## SGTA Small glutamine rich tetratricopeptide repeat containing alpha in Sus scrofa [A0A287A1V6]

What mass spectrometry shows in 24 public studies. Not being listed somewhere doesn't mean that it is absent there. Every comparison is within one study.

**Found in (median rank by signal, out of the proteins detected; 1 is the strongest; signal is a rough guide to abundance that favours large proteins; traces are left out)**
- heart left ventricle | rank 400 of 3500 (1 study)
- proximal colon | rank 500 of 3500 (1 study)
- fermented sausage (Sus scrofa with Lactococcus lactis) | rank 460 of 1900 (1 study)
- endometrium | rank 750 of 5100 (1 study)
- liver | rank 800 of 5600 (1 study)
- peripheral blood mononuclear cells | rank 620 of 2800 (1 study)
- pancreas | rank 1000 of 6500 (2 studies, 980 to 1100)
- pancreatic ductal organoids | rank 1200 of 8300 (1 study)
- artery | rank 640 of 2100 (1 study)
- cerebral cortex | rank 1000 of 4600 (1 study)
- jejunum | rank 880 of 3500 (1 study)
- caudate nucleus | rank 1200 of 5100 (1 study)
- longissimus dorsi muscle | rank 1200 of 5100 (1 study)
- granulosa cells | rank 1200 of 4300 (1 study)
- right atrium | rank 1400 of 5200 (1 study)
- skeletal muscle | rank 1100 of 3000 (1 study)
- left ventricle | rank 1400 of 5000 (1 study)
- right ventricle | rank 1500 of 5000 (1 study)
- left atrium | rank 1500 of 5200 (1 study)
- IPEC-J2 cells (Sus scrofa with Salmonella enterica) | rank 960 of 2100 (1 study)
- airway leukocytes | rank 1100 of 2400 (1 study)
- anterior pituitary cells | rank 1800 of 6400 (1 study)
- IPEC-J2 cells | rank 1000 of 2000 (1 study)
- lung | rank 1600 of 4600 (1 study)
- lung | rank 1700 of 4200 (2 studies, 1200 to 2200)
- stomach fundus | rank 1200 of 2400 (1 study)
- oocytes | rank 1100 of 1700 (1 study)
- cecum | rank 1600 of 3500 (1 study)
- lung upper lobe | rank 1500 of 2900 (1 study)
- lung lower lobe | rank 1600 of 3200 (1 study)
- duodenum | rank 1700 of 3500 (1 study)
- heart | rank 1500 of 2400 (1 study)
- stomach pylorus | rank 1900 of 3000 (1 study)
- distal colon | rank 2000 of 3200 (1 study)
- ileum | rank 2100 of 3300 (1 study)
- pituitary gland | rank 4300 of 6400 (1 study)

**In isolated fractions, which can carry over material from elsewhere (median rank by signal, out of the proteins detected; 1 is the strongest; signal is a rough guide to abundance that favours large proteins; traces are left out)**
- artery, decellularized extracellular matrix | rank 670 of 2400 (1 study)